# Ixodes ricinus A0A0K8RLN9, Putative secreted protein

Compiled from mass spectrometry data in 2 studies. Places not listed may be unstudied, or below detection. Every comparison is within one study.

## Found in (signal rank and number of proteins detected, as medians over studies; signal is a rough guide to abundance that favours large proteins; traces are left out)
- eggs; #15 of 210 (1 study)
- midgut; #220 of 430 (1 study)

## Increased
- arginine kinase RNAi knockdown vs GFP control RNAi [egg clutches of Ixodes ricinus females]: 2.3x (n=3)